**X-linked lymphocyte-regulated protein 3C (Xlr3c) in Mus musculus**

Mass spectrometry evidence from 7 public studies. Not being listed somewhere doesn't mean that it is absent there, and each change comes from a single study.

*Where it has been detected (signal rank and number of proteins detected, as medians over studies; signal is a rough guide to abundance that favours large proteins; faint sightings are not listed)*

  spermatogonia — #1500 of 4600 (1 study)
  testis — #3300 of 9600 (2 studies, 2700 to 3800)
  embryonic stem cells — #3500 of 6100 (2 studies, 2900 to 4100)

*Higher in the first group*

  subcutaneous white adipose tissue of male C57BL/6J mice | cold (5 °C) vs thermoneutral (30 °C), 3 weeks | 2.8x (n=5)

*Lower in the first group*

  testis of 21-month-old male C57BL/6J mice | young plasma sEV injection vs PBS injection | 2.2x (n=4)
  testes of postnatal day 14 mice | Stra8-Cre Rnu11 (U11 snRNA) knockout vs control | 1.6x (n=3)